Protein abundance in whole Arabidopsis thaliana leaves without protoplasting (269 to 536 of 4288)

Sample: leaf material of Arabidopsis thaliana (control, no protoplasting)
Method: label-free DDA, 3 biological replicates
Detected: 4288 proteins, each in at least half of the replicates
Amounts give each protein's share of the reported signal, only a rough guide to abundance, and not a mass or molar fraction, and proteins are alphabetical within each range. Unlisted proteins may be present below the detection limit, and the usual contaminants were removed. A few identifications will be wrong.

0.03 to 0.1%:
Oxalate--CoA ligase (AAE3)
L-ascorbate oxidase (AAO)
Aconitate hydratase 1 (ACO1)
ACT domain-containing protein ACR11 (ACR11)
Actin-8 (ACT8)
Alcohol dehydrogenase class-3 (ADH2)
Alpha-galactosidase 2 (AGAL2)
ATPase 2, plasma membrane-type (AHA2)
ATPase 3, plasma membrane-type (AHA3)
Alanine aminotransferase 1, mitochondrial (ALAAT1)
NADP-dependent glyceraldehyde-3-phosphate dehydrogenase (ALDH11A3)
L-ascorbate peroxidase 1, cytosolic (APX1)
Aspartate aminotransferase, mitochondrial (ASP1)
eukaryotic translation initiation factor 2 gamma subunit (At1g04170)
Leucine--tRNA ligase, cytoplasmic (At1g09620)
Nodulin-related protein 2 (At1g13930)
semialdehyde dehydrogenase family protein (At1g14810)
3-oxoacyl-[acyl-carrier-protein] reductase, chloroplastic (At1g24360)
GDSL esterase/lipase At1g29660 (At1g29660)
Phosphoribulokinase, chloroplastic (At1g32060)
Leucine-rich repeat (LRR) family protein (At1g33610)
MIF4G domain-containing protein / MA3 domain-containing protein (At1g80930)
NADH dehydrogenase [ubiquinone] 1 alpha subcomplex subunit 9, mitochondrial (At2g20360)
alpha/beta-Hydrolases superfamily protein (At2g24280)
KH domain-containing protein (At2g25970)
Pathogenesis-related thaumatin superfamily protein (At2g28790)
Probable fructokinase-1 (At2g31390)
Berberine bridge enzyme-like 16 (At2g34810)
Bifunctional inhibitor/lipid-transfer protein/seed storage 2S albumin superfamily protein (At2g45180)
Adenine nucleotide alpha hydrolases-like superfamily protein (At2g47710)
Probable pectate lyase 8 (At3g07010)
O-Glycosyl hydrolases family 17 protein (At3g07320)
eukaryotic translation initiation factor 3G1 (At3g11400)
Lysine--tRNA ligase, cytoplasmic (At3g11710)
Dihydrolipoyllysine-residue acetyltransferase component 2 of pyruvate dehydrogenase complex, mitochondrial (At3g13930)
unknown protein (At3g23450)
Malate dehydrogenase, chloroplastic (At3g47520)
Pyruvate kinase family protein (At3g52990)
actin 3 (AT3G53750.1)
Sedoheptulose-1,7-bisphosphatase, chloroplastic (At3g55800)
Carbohydrate-binding-like fold (At3g62360)
Putative lipid-binding protein At4g00165 (At4g00165)
pectin methylesterase inhibitor 1 (At4g12390)
FAM10 family protein At4g22670 (At4g22670)
Pectin lyase-like superfamily protein (AT4G23820.1)
Ribosomal protein L22p/L17e family protein (At4g28360)
Coatomer subunit beta-1 (At4g31480)
ATPase, F0 complex, subunit B/B', bacterial/chloroplast (At4g32260)
SKU5 similar 9 (At4g38420)
NADH dehydrogenase [ubiquinone] flavoprotein 1, mitochondrial (At5g08530)
DEAD/DEAH box RNA helicase family protein (At5g11200)
Aldolase-type TIM barrel family protein (AT5G13420.1)
ATP synthase subunit O, mitochondrial (At5g13450)
Probable alpha-mannosidase At5g13980 (At5g13980)
Mitochondrial substrate carrier family protein (At5g15640)
tubulin alpha-3 (AT5G19770.1)
30S ribosomal protein, putative (At5g24490)
GDP-mannose 3,5-epimerase (At5g28840)
Glucan endo-1,3-beta-glucosidase 10 (At5g42100)
Aluminium induced protein with YGL and LRDR motifs (At5g43830)
Berberine bridge enzyme-like 26 (At5g44400)
ATP synthase subunit delta', mitochondrial (At5g47030)
Adenylate kinase 2, chloroplastic (At5g47840)
Malate dehydrogenase [NADP], chloroplastic (At5g58330)
tubulin beta chain 3 (AT5G62700.1)
Probable pectate lyase 22 (At5g63180)
SKU5 similar 17 (AT5G66920.1)
Chaperone protein dnaJ 3 (ATJ3)
ATP synthase epsilon chain, chloroplastic (atpE)
Beta carbonic anhydrase 4 (BCA4)
Beta-galactosidase 2 (BGAL2)
Beta-galactosidase 8 (BGAL8)
Probable beta-D-xylosidase 6 (BXL6)
Biotin carboxylase, chloroplastic (CAC2)
Acetyl-coenzyme A carboxylase carboxyl transferase subunit alpha, chloroplastic (CAC3)
Probable cinnamyl alcohol dehydrogenase 9 (CAD9)
Carbamoyl phosphate synthase arginine-specific large chain, chloroplastic (CARB)
Catalase-2 (CAT2)
Catalase-3 (CAT3)
CBS domain-containing protein CBSX3, mitochondrial (CBSX3)
Protein ECERIFERUM 2 (CER2)
Magnesium protoporphyrin IX methyltransferase, chloroplastic (CHLM)
Geranylgeranyl diphosphate reductase, chloroplastic (CHLP)
Calnexin homolog 1 (CNX1)
Dehydrin COR47 (COR47)
29 kDa ribonucleoprotein, chloroplastic (CP29A)
RNA-binding protein CP29B, chloroplastic (CP29B)
Calreticulin-1 (CRT1)
Calreticulin-2 (CRT2)
Superoxide dismutase [Cu-Zn] 1 (CSD1)
Peptidyl-prolyl cis-trans isomerase CYP18-3 (CYP18-3)
Peptidyl-prolyl cis-trans isomerase CYP18-4 (CYP18-4)
Peptidyl-prolyl cis-trans isomerase CYP38, chloroplastic (CYP38)
Bifunctional L-3-cyanoalanine synthase/cysteine synthase C1, mitochondrial (CYSC1)
Glutathione S-transferase DHAR1, mitochondrial (DHAR1)
Phospho-2-dehydro-3-deoxyheptonate aldolase 1, chloroplastic (DHS1)
Phragmoplastin DRP1A (DRP1A)
Dynamin-2A (DRP2A)
Mitochondrial dicarboxylate/tricarboxylate transporter DTC (DTC)
Pyruvate dehydrogenase E1 component subunit alpha-1, mitochondrial (E1 ALPHA)
ERBB-3 BINDING PROTEIN 1 (EBP1)
NADH dehydrogenase [ubiquinone] iron-sulfur protein 1, mitochondrial (EMB1467)
Expansin-like A1 (EXLA1)
Protein EXORDIUM (EXO)
Expansin-A3 (EXPA3)
Expansin-A5 (EXPA5)
Expansin-A8 (EXPA8)
Fructose-bisphosphate aldolase 1, chloroplastic (FBA1)
Fasciclin-like arabinogalactan protein 13 (FLA13)
Fasciclin-like arabinogalactan protein 7 (FLA7)
Fasciclin-like arabinogalactan protein 8 (FLA8)
ATP-dependent zinc metalloprotease FTSH 2, chloroplastic (FTSH2)
ATP-dependent zinc metalloprotease FTSH 5, chloroplastic (FTSH5)
Alpha-L-fucosidase 2 (FUC95A)
Galactokinase (GAL1)
Gamma carbonic anhydrase 2, mitochondrial (GAMMACA2)
Glycerophosphodiester phosphodiesterase GDPDL1 (GDPDL1)
Glutamine synthetase cytosolic isozyme 1-1 (GLN1-1)
Glycolate oxidase 2 (GLO2)
Germin-like protein subfamily 2 member 1 (GLP4)
Ferredoxin-dependent glutamate synthase 2, chloroplastic (GLU2)
Lactoylglutathione lyase GLX1 (GLX1)
14-3-3-like protein GF14 epsilon (GRF10)
14-3-3-like protein GF14 nu (GRF7)
14-3-3-like protein GF14 mu (GRF9)
Glutamate-1-semialdehyde 2,1-aminomutase 2, chloroplastic (GSA2)
Glutathione S-transferase F2 (GSTF2)
Glutathione S-transferase F8, chloroplastic (GSTF8)
Glutathione S-transferase U19 (GSTU19)
Glutathione S-transferase U20 (GSTU20)
2-hydroxyacyl-CoA lyase (HACL)
Photosystem II stability/assembly factor HCF136, chloroplastic (HCF136)
Heat shock 70 kDa protein 14 (HSP70-14)
Heat shock 70 kDa protein 17 (HSP70-17)
Heat shock 70 kDa protein 3 (HSP70-3)
Heat shock 70 kDa protein 6, chloroplastic (HSP70-6)
Heat shock protein 90-5, chloroplastic (HSP90-5)
Probable inositol 3-phosphate synthase isozyme 3 (IPS3)
Ferredoxin--NADP reductase, leaf isozyme 1, chloroplastic (LFNR1)
Ferredoxin--NADP reductase, leaf isozyme 2, chloroplastic (LFNR2)
Chlorophyll a-b binding protein 6, chloroplastic (LHCA1)
Chlorophyll a-b binding protein 4, chloroplastic (LHCA4)
Chlorophyll a-b binding protein 3, chloroplastic (LHCB3)
Chlorophyll a-b binding protein CP29.1, chloroplastic (LHCB4.1)
Lipoxygenase 2, chloroplastic (LOX2)
Dihydrolipoyl dehydrogenase 2, mitochondrial (LPD2)
Multicopper oxidase LPR2 (LPR2)
Protein MET1, chloroplastic (MET1)
Enoyl-[acyl-carrier-protein] reductase [NADH], chloroplastic (MOD1)
Puromycin-sensitive aminopeptidase (MPA1)
Mitochondrial phosphate carrier protein 3, mitochondrial (MPT3)
Superoxide dismutase [Mn] 1, mitochondrial (MSD1)
Neutral ceramidase 2 (NCER2)
Small ribosomal subunit protein mS77 (rPPR2) (NFD5)
Phosphoethanolamine N-methyltransferase 2 (NMT2)
Cysteine synthase, chloroplastic/chromoplastic (OASB)
Cysteine synthase, mitochondrial (OASC)
Dolichyl-diphosphooligosaccharide--protein glycosyltransferase subunit 1A (OST1A)
Dolichyl-diphosphooligosaccharide--protein glycosyltransferase 48 kDa subunit (OST48)
Delta-1-pyrroline-5-carboxylate synthase A (P5CSA)
Polyadenylate-binding protein 2 (PAB2)
Pectin acetylesterase 12 (PAE12)
Proteasome subunit alpha type-3 (PAG1)
Patellin-1 (PATL1)
Defensin-like protein 2 (PDF2.2)
Pyruvate dehydrogenase E1 component subunit beta-1, mitochondrial (PDH2)
Protein disulfide isomerase-like 1-1 (PDIL1-1)
Protein disulfide isomerase-like 1-4 (PDIL1-4)
Protein disulfide-isomerase like 2-1 (PDIL2-1)
Pyridoxal 5'-phosphate synthase subunit PDX1.1 (PDX11)
3-ketoacyl-CoA thiolase 2, peroxisomal (PED1)
Cytochrome b6-f complex iron-sulfur subunit, chloroplastic (petC)
6-phosphogluconate dehydrogenase, decarboxylating 1, chloroplastic (PGD1)
Probable 2,3-bisphosphoglycerate-independent phosphoglycerate mutase 2 (PGM2)
Prohibitin-3, mitochondrial (PHB3)
Alpha-glucan phosphorylase 1 (PHS1)
Probable pectinesterase/pectinesterase inhibitor 25 (PME25)
Probable pectinesterase/pectinesterase inhibitor 44 (PME44)
Protochlorophyllide reductase B, chloroplastic (PORB)
Soluble inorganic pyrophosphatase 6, chloroplastic (PPA6)
Photosystem I P700 chlorophyll a apoprotein A1 (psaA)
Photosystem I iron-sulfur center (psaC)
Photosystem I reaction center subunit II-1, chloroplastic (psaD1)
Photosystem I reaction center subunit IV B, chloroplastic (PSAE2)
Photosystem II CP47 reaction center protein (psbB)
Oxygen-evolving enhancer protein 3-1, chloroplastic (PSBQ1)
Photosystem II 22 kDa protein, chloroplastic (PSBS)
Small ribosomal subunit protein cS22 (PSRP2)
GTP-binding nuclear protein Ran-1 (RAN1)
Ribulose bisphosphate carboxylase small subunit 1B, chloroplastic (RBCS-1B)
Glycine-rich RNA-binding protein 7 (RBG7)
Cysteine proteinase RD21A (RD21A)
UDP-arabinopyranose mutase 1 (RGP1)
DEAD-box ATP-dependent RNA helicase 11 (RH11)
DEAD-box ATP-dependent RNA helicase 3, chloroplastic (RH3)
Trifunctional UDP-glucose 4,6-dehydratase/UDP-4-keto-6-deoxy-D-glucose 3,5-epimerase/UDP-4-keto-L-rhamnose-reductase RHM2 (RHM2)
Reactive Intermediate Deaminase A, chloroplastic (RIDA)
Large ribosomal subunit protein uL16z (RPL10A)
Large ribosomal subunit protein uL11c (RPL11)
Large ribosomal subunit protein uL11y (RPL12B)
Large ribosomal subunit protein uL15c (RPL15)
Large ribosomal subunit protein eL15z (RPL15A)
Large ribosomal subunit protein uL22z (RPL17A)
Large ribosomal subunit protein eL20y (RPL18AB)
Large ribosomal subunit protein eL19y (RPL19C)
Large ribosomal subunit protein uL2cz/uL2cy (rpl2-A)
Large ribosomal subunit protein uL22c (rpl22)
Large ribosomal subunit protein eL22z (RPL22B)
Large ribosomal subunit protein eL24z (RPL24A)
Large ribosomal subunit protein uL24z (RPL26A)
Large ribosomal subunit protein eL34z (RPL34A)
Large ribosomal subunit protein eL43y (RPL37AC)
Large ribosomal subunit protein uL3c (RPL3A)
Large ribosomal subunit protein uL6c (RPL6)
Large ribosomal subunit protein bL9c (RPL9)
26S proteasome non-ATPase regulatory subunit 2 homolog A (RPN1A)
Small ribosomal subunit protein eS10y (RPS10B)
Small ribosomal subunit protein uS17z (RPS11A)
Small ribosomal subunit protein eS12y (RPS12C)
Small ribosomal subunit protein uS15z (RPS13A)
Small ribosomal subunit protein uS11z (RPS14A)
Small ribosomal subunit protein uS11y (RPS14B)
Small ribosomal subunit protein uS9z (RPS16A)
Small ribosomal subunit protein eS17y (RPS17B)
Small ribosomal subunit protein uS13z/uS13y/uS13x (RPS18A)
Small ribosomal subunit protein eS19z (RPS19A)
Small ribosomal subunit protein bS20c (RPS20)
Small ribosomal subunit protein uS10z/uS10x (RPS20A)
Small ribosomal subunit protein uS12y (RPS23B)
Ubiquitin-ribosomal protein eS31y fusion protein (RPS27AB)
Small ribosomal subunit protein uS3y (RPS3B)
Small ribosomal subunit protein uS5c (rps5)
Small ribosomal subunit protein eS6z (RPS6A)
Small ribosomal subunit protein eS7x (RPS7C)
Small ribosomal subunit protein uS8c (rps8)
26S proteasome regulatory subunit 7 homolog A (RPT1A)
26S proteasome regulatory subunit 8 homolog A (RPT6A)
Selenium-binding protein 2 (SBP2)
Subtilisin-like protease SBT1.3 (SBT1.3)
Subtilisin-like protease SBT3.13 (SBT3.13)
Subtilisin-like protease SBT4.1 (SBT4.1)
Serine carboxypeptidase-like 25 (SCPL25)
Serine carboxypeptidase-like 34 (SCPL34)
Serine carboxypeptidase-like 35 (SCPL35)
Succinate dehydrogenase [ubiquinone] flavoprotein subunit 1, mitochondrial (SDH1-1)
Protein transport protein SEC31 homolog B (SEC31B)
Cytosolic sulfotransferase 18 (SOT18)
Spermidine synthase 1 (SPDSYN1)
Sucrose synthase 1 (SUS1)
Protein trichome birefringence-like 45 (TBL45)
Formate--tetrahydrofolate ligase (THFS)
Thiamine thiazole synthase, chloroplastic (THI1)
Protein TIC110, chloroplastic (TIC110)
Eukaryotic translation initiation factor 3 subunit B (TIF3B1)
Eukaryotic translation initiation factor 3 subunit C (TIF3C1)
Trigger factor-like protein TIG, Chloroplastic (TIG)
Triosephosphate isomerase, chloroplastic (TIM)
Thylakoid lumenal 29 kDa protein, chloroplastic (TL29)
Translocase of chloroplast 159, chloroplastic (TOC159)
Thioredoxin H3 (TRX3)
Ribonuclease TUDOR 1 (TSN1)
Ubiquitin-activating enzyme E1 1 (UBA1)
UDP-glucose 6-dehydrogenase 3 (UGD3)
Mitochondrial outer membrane protein porin 2 (VDAC2)
V-type proton ATPase subunit E1 (VHA-E1)
Probable xyloglucan endotransglucosylase/hydrolase protein 6 (XTH6)
Xylose isomerase (XYLA)
Obg-like ATPase 1 (YchF1)